Proteome of uninduced MHH-ES-1 human Ewing sarcoma cells carrying an inducible EWSR1-FLI1 shRNA [1-291 of 4959]

MHH-ES-1 is an EWSR1-FLI1-positive Ewing sarcoma cell line. The cells carry a doxycycline-inducible shRNA that silences the fusion transcript. This sample is the untreated condition, with the fusion oncogene active.

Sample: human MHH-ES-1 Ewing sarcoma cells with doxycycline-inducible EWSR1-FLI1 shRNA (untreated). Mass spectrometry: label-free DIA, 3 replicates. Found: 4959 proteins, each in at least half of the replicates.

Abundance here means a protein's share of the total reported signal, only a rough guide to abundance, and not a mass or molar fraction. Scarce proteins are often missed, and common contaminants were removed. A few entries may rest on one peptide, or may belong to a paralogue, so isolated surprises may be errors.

| Rank | Gene name | Accession | Description | Share (%) |
| --- | --- | --- | --- | --- |
| 1 | H4C1 | P62805 | Histone H4 | 1.9 |
| 2 | ENO1 | P06733 | Alpha-enolase | 1.8 |
| 3 | GAPDH | P04406 | Glyceraldehyde-3-phosphate dehydrogenase | 1.7 |
| 4 | HSPA8 | P11142 | Heat shock cognate 71 kDa protein | 1.4 |
| 5 | PKM | P14618 | Pyruvate kinase PKM | 1.4 |
| 6 | EEF2 | P13639 | Elongation factor 2 | 1.3 |
| 7 | FLNA | P21333 | Filamin-A | 1 |
| 8 | ACTBL2 | Q562R1 | Beta-actin-like protein 2 | 0.91 |
| 9 | HSPD1 | P10809 | 60 kDa heat shock protein, mitochondrial | 0.85 |
| 10 | ANXA1 | P04083 | Annexin A1 | 0.83 |
| 11 | HSP90AB1 | P08238 | Heat shock protein HSP 90-beta | 0.79 |
| 12 | VIM | P08670 | Vimentin | 0.71 |
| 13 | PRKDC | P78527 | DNA-dependent protein kinase catalytic subunit | 0.64 |
| 14 | HNRNPU | Q00839 | Heterogeneous nuclear ribonucleoprotein U | 0.6 |
| 15 | HNRNPK | P61978 | Heterogeneous nuclear ribonucleoprotein K | 0.6 |
| 16 | HNRNPA2B1 | P22626 | Heterogeneous nuclear ribonucleoproteins A2/B1 | 0.53 |
| 17 | ALDOA | P04075 | Fructose-bisphosphate aldolase A | 0.53 |
| 18 | HSP90B1 | P14625 | Endoplasmin | 0.52 |
| 19 | YWHAE | P62258 | 14-3-3 protein epsilon | 0.52 |
| 20 | GSTP1 | P09211 | Glutathione S-transferase P | 0.5 |
| 21 | NPM1 | P06748 | Nucleophosmin | 0.47 |
| 22 | VCP | P55072 | Transitional endoplasmic reticulum ATPase | 0.47 |
| 23 | PHGDH | O43175 | D-3-phosphoglycerate dehydrogenase | 0.44 |
| 24 | ATP5F1B | P06576 | ATP synthase F(1) complex subunit beta, mitochondrial | 0.43 |
| 25 | NCL | P19338 | Nucleolin | 0.43 |
| 26 | CLTC | Q00610 | Clathrin heavy chain 1 | 0.41 |
| 27 | DHX9 | Q08211 | ATP-dependent RNA helicase A | 0.41 |
| 28 | HSP90AA1 | P07900 | Heat shock protein HSP 90-alpha | 0.4 |
| 29 | FASN | P49327 | Fatty acid synthase | 0.39 |
| 30 | CAPN1 | P07384 | Calpain-1 catalytic subunit | 0.38 |
| 31 | YBX1 | P67809 | Y-box-binding protein 1 | 0.37 |
| 32 | FN1 | P02751 | Fibronectin | 0.36 |
| 33 | HSPA5 | P11021 | Endoplasmic reticulum chaperone BiP | 0.36 |
| 34 | LDHA | P00338 | L-lactate dehydrogenase A chain | 0.35 |
| 35 | MYH9 | P35579 | Myosin-9 | 0.34 |
| 36 | DYNC1H1 | Q14204 | Cytoplasmic dynein 1 heavy chain 1 | 0.34 |
| 37 | TUBB | P07437 | Tubulin beta chain | 0.33 |
| 38 | EEF1G | P26641 | Elongation factor 1-gamma | 0.33 |
| 39 | H1-5 | P16401 | Histone H1.5 | 0.33 |
| 40 | CALR | P27797 | Calreticulin | 0.33 |
| 41 | SRP68 | Q9UHB9 | Signal recognition particle subunit SRP68 | 0.33 |
| 42 | RAN | P62826 | GTP-binding nuclear protein Ran | 0.32 |
| 43 | HNRNPM | P52272 | Heterogeneous nuclear ribonucleoprotein M | 0.32 |
| 44 | UBA1 | P22314 | Ubiquitin-like modifier-activating enzyme 1 | 0.31 |
| 45 | DPYSL2 | Q16555 | Dihydropyrimidinase-related protein 2 | 0.31 |
| 46 | TRAP1 | Q12931 | Heat shock protein 75 kDa, mitochondrial | 0.3 |
| 47 | PRDX1 | Q06830 | Peroxiredoxin-1 | 0.3 |
| 48 | PGK1 | P00558 | Phosphoglycerate kinase 1 | 0.29 |
| 49 | PTBP1 | P26599 | Polypyrimidine tract-binding protein 1 | 0.29 |
| 50 | ATP5F1A | P25705 | ATP synthase F(1) complex subunit alpha, mitochondrial | 0.29 |
| 51 | NONO | Q15233 | Non-POU domain-containing octamer-binding protein | 0.28 |
| 52 | XRCC5 | P13010 | X-ray repair cross-complementing protein 5 | 0.28 |
| 53 | CCDC25 | Q86WR0 | Coiled-coil domain-containing protein 25 | 0.28 |
| 54 | RPSA | P08865 | Small ribosomal subunit protein uS2 | 0.27 |
| 55 | XRCC6 | P12956 | X-ray repair cross-complementing protein 6 | 0.26 |
| 56 | HNRNPL | P14866 | Heterogeneous nuclear ribonucleoprotein L | 0.26 |
| 57 | SERPINH1 | P50454 | Serpin H1 | 0.26 |
| 58 | CES1 | P23141 | Liver carboxylesterase 1 | 0.26 |
| 59 | HSPA9 | P38646 | Stress-70 protein, mitochondrial | 0.25 |
| 60 | PIK3AP1 | Q6ZUJ8 | Phosphoinositide 3-kinase adapter protein 1 | 0.25 |
| 61 | LDHB | P07195 | L-lactate dehydrogenase B chain | 0.25 |
| 62 | RPS3 | P23396 | Small ribosomal subunit protein uS3 | 0.24 |
| 63 | KPNB1 | Q14974 | Importin subunit beta-1 | 0.24 |
| 64 | DDX21 | Q9NR30 | Nucleolar RNA helicase 2 | 0.24 |
| 65 | RPL4 | P36578 | Large ribosomal subunit protein uL4 | 0.24 |
| 66 | RACK1 | P63244 | Small ribosomal subunit protein RACK1 | 0.23 |
| 67 | DPYSL5 | Q9BPU6 | Dihydropyrimidinase-related protein 5 | 0.23 |
| 68 | SFPQ | P23246 | Splicing factor, proline- and glutamine-rich | 0.23 |
| 69 | LMNA | P02545 | Prelamin-A/C | 0.23 |
| 70 | RPS8 | P62241 | Small ribosomal subunit protein eS8 | 0.23 |
| 71 | PPIA | P62937 | Peptidyl-prolyl cis-trans isomerase A | 0.23 |
| 72 | EPB41L2 | O43491 | Band 4.1-like protein 2 | 0.23 |
| 73 | CCT8 | P50990 | T-complex protein 1 subunit theta | 0.23 |
| 74 | ILF3 | Q12906 | Interleukin enhancer-binding factor 3 | 0.23 |
| 75 | AHNAK | Q09666 | Neuroblast differentiation-associated protein AHNAK | 0.22 |
| 76 | RPL3 | P39023 | Large ribosomal subunit protein uL3 | 0.22 |
| 77 | TCP1 | P17987 | T-complex protein 1 subunit alpha | 0.22 |
| 78 | CANX | P27824 | Calnexin | 0.22 |
| 79 | ATIC | P31939 | Bifunctional purine biosynthesis protein ATIC | 0.22 |
| 80 | ABCF1 | Q8NE71 | ATP-binding cassette sub-family F member 1 | 0.22 |
| 81 | SEPTIN10 | Q9P0V9 | Septin-10 | 0.22 |
| 82 | EIF4A1 | P60842 | Eukaryotic initiation factor 4A-I | 0.21 |
| 83 | CCT3 | P49368 | T-complex protein 1 subunit gamma | 0.21 |
| 84 | PGD | P52209 | 6-phosphogluconate dehydrogenase, decarboxylating | 0.21 |
| 85 | CCT4 | P50991 | T-complex protein 1 subunit delta | 0.21 |
| 86 | RPL7A | P62424 | Large ribosomal subunit protein eL8 | 0.2 |
| 87 | PLEC | Q15149 | Plectin | 0.2 |
| 88 | CCT2 | P78371 | T-complex protein 1 subunit beta | 0.19 |
| 89 | PARP1 | P09874 | Poly [ADP-ribose] polymerase 1 | 0.19 |
| 90 | PDIA3 | P30101 | Protein disulfide-isomerase A3 | 0.19 |
| 91 | AHCY | P23526 | Adenosylhomocysteinase | 0.19 |
| 92 | SERBP1 | Q8NC51 | SERPINE1 mRNA-binding protein 1 | 0.19 |
| 93 | ALDH1A1 | P00352 | Aldehyde dehydrogenase 1A1 | 0.19 |
| 94 | IQGAP1 | P46940 | Ras GTPase-activating-like protein IQGAP1 | 0.19 |
| 95 | SMC3 | Q9UQE7 | Structural maintenance of chromosomes protein 3 | 0.19 |
| 96 | FSCN1 | Q16658 | Fascin | 0.19 |
| 97 | QARS1 | P47897 | Glutamine--tRNA ligase | 0.18 |
| 98 | TRIM28 | Q13263 | Transcription intermediary factor 1-beta | 0.18 |
| 99 | GANAB | Q14697 | Neutral alpha-glucosidase AB | 0.18 |
| 100 | TLN1 | Q9Y490 | Talin-1 | 0.18 |
| 101 | AARS1 | P49588 | Alanine--tRNA ligase, cytoplasmic | 0.18 |
| 102 | TKT | P29401 | Transketolase | 0.18 |
| 103 | CCT7 | Q99832 | T-complex protein 1 subunit eta | 0.17 |
| 104 | EPRS1 | P07814 | Bifunctional glutamate/proline--tRNA ligase | 0.17 |
| 105 | RPL9 | P32969 | Large ribosomal subunit protein uL6 | 0.17 |
| 106 | YWHAZ | P63104 | 14-3-3 protein zeta/delta | 0.17 |
| 107 | RPL7 | P18124 | Large ribosomal subunit protein uL30 | 0.17 |
| 108 | MSN | P26038 | Moesin | 0.17 |
| 109 | ANXA5 | P08758 | Annexin A5 | 0.16 |
| 110 | ANXA2 | P07355 | Annexin A2 | 0.16 |
| 111 | SPTA1 | P02549 | Spectrin alpha chain, erythrocytic 1 | 0.16 |
| 112 | PCBP2 | Q15366 | Poly(rC)-binding protein 2 | 0.16 |
| 113 | MATR3 | P43243 | Matrin-3 | 0.16 |
| 114 | RNF213 | Q63HN8 | E3 ubiquitin-protein ligase RNF213 | 0.16 |
| 115 | RPS3A | P61247 | Small ribosomal subunit protein eS1 | 0.16 |
| 116 | PFN1 | P07737 | Profilin-1 | 0.16 |
| 117 | CD2BP2 | O95400 | CD2 antigen cytoplasmic tail-binding protein 2 | 0.16 |
| 118 | HNRNPC | P07910 | Heterogeneous nuclear ribonucleoproteins C1/C2 | 0.16 |
| 119 | TUBB1 | Q9H4B7 | Tubulin beta-1 chain | 0.15 |
| 120 | DNAH8 | Q96JB1 | Dynein axonemal heavy chain 8 | 0.15 |
| 121 | RPS2 | P15880 | Small ribosomal subunit protein uS5 | 0.15 |
| 122 | RPL6 | Q02878 | Large ribosomal subunit protein eL6 | 0.15 |
| 123 | SNRNP200 | O75643 | U5 small nuclear ribonucleoprotein 200 kDa helicase | 0.15 |
| 124 | PRDX6 | P30041 | Peroxiredoxin-6 | 0.15 |
| 125 | MTHFD1 | P11586 | C-1-tetrahydrofolate synthase, cytoplasmic | 0.15 |
| 126 | IPO5 | O00410 | Importin-5 | 0.15 |
| 127 | SPTBN1 | Q01082 | Spectrin beta chain, non-erythrocytic 1 | 0.14 |
| 128 | CCT5 | P48643 | T-complex protein 1 subunit epsilon | 0.14 |
| 129 | PRPF8 | Q6P2Q9 | Pre-mRNA-processing-splicing factor 8 | 0.14 |
| 130 | LMNB1 | P20700 | Lamin-B1 | 0.14 |
| 131 | HSPA4 | P34932 | Heat shock 70 kDa protein 4 | 0.14 |
| 132 | EEF1A2 | Q05639 | Elongation factor 1-alpha 2 | 0.14 |
| 133 | P4HB | P07237 | Protein disulfide-isomerase | 0.14 |
| 134 | RPL5 | P46777 | Large ribosomal subunit protein uL18 | 0.14 |
| 135 | DNM2 | P50570 | Dynamin-2 | 0.13 |
| 136 | EEF1D | P29692 | Elongation factor 1-delta | 0.13 |
| 137 | HSPA4L | O95757 | Heat shock 70 kDa protein 4L | 0.13 |
| 138 | PSAT1 | Q9Y617 | Phosphoserine aminotransferase | 0.13 |
| 139 | AP2A1 | O95782 | AP-2 complex subunit alpha-1 | 0.13 |
| 140 | MDH2 | P40926 | Malate dehydrogenase, mitochondrial | 0.13 |
| 141 | RPL22 | P35268 | Large ribosomal subunit protein eL22 | 0.13 |
| 142 | LRPPRC | P42704 | Leucine-rich PPR motif-containing protein, mitochondrial | 0.13 |
| 143 | FKBP4 | Q02790 | Peptidyl-prolyl cis-trans isomerase FKBP4 | 0.13 |
| 144 | CFL1 | P23528 | Cofilin-1 | 0.13 |
| 145 | NAP1L1 | P55209 | Nucleosome assembly protein 1-like 1 | 0.13 |
| 146 | POTEI | P0CG38 | POTE ankyrin domain family member I | 0.12 |
| 147 | PDIA4 | P13667 | Protein disulfide-isomerase A4 | 0.12 |
| 148 | TPI1 | P60174 | Triosephosphate isomerase | 0.12 |
| 149 | RPL23 | P62829 | Large ribosomal subunit protein uL14 | 0.12 |
| 150 | RPL12 | P30050 | Large ribosomal subunit protein uL11 | 0.12 |
| 151 | METAP2 | P50579 | Methionine aminopeptidase 2 | 0.12 |
| 152 | GPI | P06744 | Glucose-6-phosphate isomerase | 0.12 |
| 153 | TBL3 | Q12788 | Transducin beta-like protein 3 | 0.12 |
| 154 | PA2G4 | Q9UQ80 | Proliferation-associated protein 2G4 | 0.12 |
| 155 | RPS14 | P62263 | Small ribosomal subunit protein uS11 | 0.12 |
| 156 | ACTN4 | O43707 | Alpha-actinin-4 | 0.12 |
| 157 | HNRNPD | Q14103 | Heterogeneous nuclear ribonucleoprotein D0 | 0.12 |
| 158 | DDX5 | P17844 | Probable ATP-dependent RNA helicase DDX5 | 0.12 |
| 159 | EIF3B | P55884 | Eukaryotic translation initiation factor 3 subunit B | 0.12 |
| 160 | ANXA6 | P08133 | Annexin A6 | 0.12 |
| 161 | DDX17 | Q92841 | Probable ATP-dependent RNA helicase DDX17 | 0.12 |
| 162 | ILF2 | Q12905 | Interleukin enhancer-binding factor 2 | 0.11 |
| 163 | RPS18 | P62269 | Small ribosomal subunit protein uS13 | 0.11 |
| 164 | PPIB | P23284 | Peptidyl-prolyl cis-trans isomerase B | 0.11 |
| 165 | RPS19 | P39019 | Small ribosomal subunit protein eS19 | 0.11 |
| 166 | MED14 | O60244 | Mediator of RNA polymerase II transcription subunit 14 | 0.11 |
| 167 | LTA4H | P09960 | Leukotriene A-4 hydrolase | 0.11 |
| 168 | RPL13 | P26373 | Large ribosomal subunit protein eL13 | 0.11 |
| 169 | NASP | P49321 | Nuclear autoantigenic sperm protein | 0.11 |
| 170 | SND1 | Q7KZF4 | Staphylococcal nuclease domain-containing protein 1 | 0.11 |
| 171 | VCL | P18206 | Vinculin | 0.11 |
| 172 | RPL18 | Q07020 | Large ribosomal subunit protein eL18 | 0.11 |
| 173 | PRKCSH | P14314 | Glucosidase 2 subunit beta | 0.11 |
| 174 | RPS4X | P62701 | Small ribosomal subunit protein eS4, X isoform | 0.11 |
| 175 | EXOSC3 | Q9NQT5 | Exosome complex component RRP40 | 0.11 |
| 176 | SYNCRIP | O60506 | Heterogeneous nuclear ribonucleoprotein Q | 0.11 |
| 177 | RPL8 | P62917 | Large ribosomal subunit protein uL2 | 0.11 |
| 178 | GDI2 | P50395 | Rab GDP dissociation inhibitor beta | 0.11 |
| 179 | SPTAN1 | Q13813 | Spectrin alpha chain, non-erythrocytic 1 | 0.11 |
| 180 | HSPB1 | P04792 | Heat shock protein beta-1 | 0.11 |
| 181 | RPS6 | P62753 | Small ribosomal subunit protein eS6 | 0.11 |
| 182 | STIP1 | P31948 | Stress-induced-phosphoprotein 1 | 0.11 |
| 183 | CAP1 | Q01518 | Adenylyl cyclase-associated protein 1 | 0.11 |
| 184 | HYOU1 | Q9Y4L1 | Hypoxia up-regulated protein 1 | 0.11 |
| 185 | HNRNPR | O43390 | Heterogeneous nuclear ribonucleoprotein R | 0.11 |
| 186 | MCM3 | P25205 | DNA replication licensing factor MCM3 | 0.11 |
| 187 | IARS1 | P41252 | Isoleucine--tRNA ligase, cytoplasmic | 0.11 |
| 188 | EIF3A | Q14152 | Eukaryotic translation initiation factor 3 subunit A | 0.11 |
| 189 | HUWE1 | Q7Z6Z7 | E3 ubiquitin-protein ligase HUWE1 | 0.1 |
| 190 | LARS1 | Q9P2J5 | Leucine--tRNA ligase, cytoplasmic | 0.1 |
| 191 | PPA1 | Q15181 | Inorganic pyrophosphatase | 0.1 |
| 192 | PCBP1 | Q15365 | Poly(rC)-binding protein 1 | 0.1 |
| 193 | NARS1 | O43776 | Asparagine--tRNA ligase, cytoplasmic | 0.1 |
| 194 | RPS15 | P62841 | Small ribosomal subunit protein uS19 | 0.1 |
| 195 | TUFM | P49411 | Elongation factor Tu, mitochondrial | 0.1 |
| 196 | RPS17 | P08708 | Small ribosomal subunit protein eS17 | 0.1 |
| 197 | EEF1A1 | P68104 | Elongation factor 1-alpha 1 | 0.1 |
| 198 | CLIC1 | O00299 | Chloride intracellular channel protein 1 | 0.1 |
| 199 | PCNA | P12004 | Proliferating cell nuclear antigen | 0.099 |
| 200 | SLC12A2 | P55011 | Solute carrier family 12 member 2 | 0.099 |
| 201 | PGAM1 | P18669 | Phosphoglycerate mutase 1 | 0.099 |
| 202 | CLIC4 | Q9Y696 | Chloride intracellular channel protein 4 | 0.098 |
| 203 | CSE1L | P55060 | Exportin-2 | 0.098 |
| 204 | EIF5A | P63241 | Eukaryotic translation initiation factor 5A-1 | 0.097 |
| 205 | HNRNPA3 | P51991 | Heterogeneous nuclear ribonucleoprotein A3 | 0.097 |
| 206 | RPS13 | P62277 | Small ribosomal subunit protein uS15 | 0.096 |
| 207 | RPL23A | P62750 | Large ribosomal subunit protein uL23 | 0.096 |
| 208 | VDAC2 | P45880 | Non-selective voltage-gated ion channel VDAC2 | 0.096 |
| 209 | GTF2I | P78347 | General transcription factor II-I | 0.095 |
| 210 | RNH1 | P13489 | Ribonuclease inhibitor | 0.095 |
| 211 | RPS5 | P46782 | Small ribosomal subunit protein uS7 | 0.095 |
| 212 | SF3B3 | Q15393 | Splicing factor 3B subunit 3 | 0.095 |
| 213 | CAND1 | Q86VP6 | Cullin-associated NEDD8-dissociated protein 1 | 0.095 |
| 214 | CERT1 | Q9Y5P4 | Ceramide transfer protein | 0.094 |
| 215 | YARS1 | P54577 | Tyrosine--tRNA ligase, cytoplasmic | 0.094 |
| 216 | PHB2 | Q99623 | Prohibitin-2 | 0.094 |
| 217 | RRBP1 | Q9P2E9 | Ribosome-binding protein 1 | 0.094 |
| 218 | UCHL1 | P09936 | Ubiquitin carboxyl-terminal hydrolase isozyme L1 | 0.094 |
| 219 | NUMA1 | Q14980 | Nuclear mitotic apparatus protein 1 | 0.094 |
| 220 | CCT6A | P40227 | T-complex protein 1 subunit zeta | 0.093 |
| 221 | MCM5 | P33992 | DNA replication licensing factor MCM5 | 0.093 |
| 222 | SF3B1 | O75533 | Splicing factor 3B subunit 1 | 0.092 |
| 223 | PTMA | P06454 | Prothymosin alpha | 0.092 |
| 224 | FH | P07954 | Fumarate hydratase, mitochondrial | 0.091 |
| 225 | VDAC1 | P21796 | Non-selective voltage-gated ion channel VDAC1 | 0.091 |
| 226 | SSB | P05455 | Lupus La protein | 0.09 |
| 227 | RPS7 | P62081 | Small ribosomal subunit protein eS7 | 0.089 |
| 228 | HSPH1 | Q92598 | Heat shock protein 105 kDa | 0.089 |
| 229 | SCCPDH | Q8NBX0 | Saccharopine dehydrogenase-like oxidoreductase | 0.088 |
| 230 | UBE2L3 | P68036 | Ubiquitin-conjugating enzyme E2 L3 | 0.088 |
| 231 | GARS1 | P41250 | Glycine--tRNA ligase | 0.088 |
| 232 | CS | O75390 | Citrate synthase, mitochondrial | 0.088 |
| 233 | HNRNPA1 | P09651 | Heterogeneous nuclear ribonucleoprotein A1 | 0.087 |
| 234 | HSP90AB4P | Q58FF6 | Putative heat shock protein HSP 90-beta 4 | 0.087 |
| 235 | SRSF1 | Q07955 | Serine/arginine-rich splicing factor 1 | 0.087 |
| 236 | RPL27 | P61353 | Large ribosomal subunit protein eL27 | 0.087 |
| 237 | RPL30 | P62888 | Large ribosomal subunit protein eL30 | 0.086 |
| 238 | PRDX3 | P30048 | Thioredoxin-dependent peroxide reductase, mitochondrial | 0.086 |
| 239 | RPL27A | P46776 | Large ribosomal subunit protein uL15 | 0.085 |
| 240 | RPL17 | P18621 | Large ribosomal subunit protein uL22 | 0.085 |
| 241 | CKAP4 | Q07065 | Cytoskeleton-associated protein 4 | 0.085 |
| 242 | MCM7 | P33993 | DNA replication licensing factor MCM7 | 0.085 |
| 243 | CAPRIN1 | Q14444 | Caprin-1 | 0.085 |
| 244 | SHMT2 | P34897 | Serine hydroxymethyltransferase, mitochondrial | 0.085 |
| 245 | RPL14 | P50914 | Large ribosomal subunit protein eL14 | 0.083 |
| 246 | U2AF2 | P26368 | Splicing factor U2AF 65 kDa subunit | 0.083 |
| 247 | G3BP1 | Q13283 | Ras GTPase-activating protein-binding protein 1 | 0.083 |
| 248 | GART | P22102 | Trifunctional purine biosynthetic protein adenosine-3 | 0.082 |
| 249 | YWHAG | P61981 | 14-3-3 protein gamma | 0.082 |
| 250 | KHSRP | Q92945 | Far upstream element-binding protein 2 | 0.082 |
| 251 | MYH10 | P35580 | Myosin-10 | 0.082 |
| 252 | RSBN1L | Q6PCB5 | Lysine-specific demethylase RSBN1L | 0.082 |
| 253 | RPL15 | P61313 | Large ribosomal subunit protein eL15 | 0.082 |
| 254 | PABPC1 | P11940 | Polyadenylate-binding protein 1 | 0.081 |
| 255 | EIF4G1 | Q04637 | Eukaryotic translation initiation factor 4 gamma 1 | 0.081 |
| 256 | NUDC | Q9Y266 | Nuclear migration protein nudC | 0.081 |
| 257 | PEBP1 | P30086 | Phosphatidylethanolamine-binding protein 1 | 0.081 |
| 258 | IGF2BP1 | Q9NZI8 | Insulin-like growth factor 2 mRNA-binding protein 1 | 0.08 |
| 259 | YWHAB | P31946 | 14-3-3 protein beta/alpha | 0.08 |
| 260 | RPL11 | P62913 | Large ribosomal subunit protein uL5 | 0.08 |
| 261 | YWHAH | Q04917 | 14-3-3 protein eta | 0.08 |
| 262 | MCM2 | P49736 | DNA replication licensing factor MCM2 | 0.08 |
| 263 | PAICS | P22234 | Bifunctional phosphoribosylaminoimidazole carboxylase/phosphoribosylaminoimidazole succinocarboxamide synthetase | 0.079 |
| 264 | ITGA6 | P23229 | Integrin alpha-6 | 0.079 |
| 265 | RPN1 | P04843 | Dolichyl-diphosphooligosaccharide--protein glycosyltransferase subunit 1 | 0.079 |
| 266 | RPS15A | P62244 | Small ribosomal subunit protein uS8 | 0.079 |
| 267 | ALYREF | Q86V81 | THO complex subunit 4 | 0.078 |
| 268 | PHB1 | P35232 | Prohibitin 1 | 0.078 |
| 269 | DDX6 | P26196 | Probable ATP-dependent RNA helicase DDX6 | 0.077 |
| 270 | RPS11 | P62280 | Small ribosomal subunit protein uS17 | 0.077 |
| 271 | COPA | P53621 | Coatomer subunit alpha | 0.077 |
| 272 | PRDX2 | P32119 | Peroxiredoxin-2 | 0.077 |
| 273 | RPS16 | P62249 | Small ribosomal subunit protein uS9 | 0.077 |
| 274 | CAPZB | P47756 | F-actin-capping protein subunit beta | 0.076 |
| 275 | FYN | P06241 | Tyrosine-protein kinase Fyn | 0.076 |
| 276 | ACO2 | Q99798 | Aconitate hydratase, mitochondrial | 0.076 |
| 277 | C1QBP | Q07021 | Complement component 1 Q subcomponent-binding protein, mitochondrial | 0.075 |
| 278 | MDH1 | P40925 | Malate dehydrogenase, cytoplasmic | 0.075 |
| 279 | TXNRD1 | Q16881 | Thioredoxin reductase 1, cytoplasmic | 0.075 |
| 280 | PRPF19 | Q9UMS4 | Pre-mRNA-processing factor 19 | 0.075 |
| 281 | SUPT16H | Q9Y5B9 | FACT complex subunit SPT16 | 0.074 |
| 282 | RPS9 | P46781 | Small ribosomal subunit protein uS4 | 0.074 |
| 283 | MAP4 | P27816 | Microtubule-associated protein 4 | 0.074 |
| 284 | HMGB2 | P26583 | High mobility group protein B2 | 0.073 |
| 285 | DHX15 | O43143 | ATP-dependent RNA helicase DHX15 | 0.073 |
| 286 | RCC2 | Q9P258 | Protein RCC2 | 0.073 |
| 287 | VARS1 | P26640 | Valine--tRNA ligase | 0.072 |
| 288 | GCN1 | Q92616 | Stalled ribosome sensor GCN1 | 0.072 |
| 289 | CACYBP | Q9HB71 | Calcyclin-binding protein | 0.071 |
| 290 | RPL10A | P62906 | Large ribosomal subunit protein uL1 | 0.07 |
| 291 | URB1 | O60287 | Nucleolar pre-ribosomal-associated protein 1 | 0.07 |

Histone H4, alpha-enolase and GAPDH lead the list. Annexin A1, PHGDH and fibronectin are relatively prominent here compared with a generic cell-line proteome.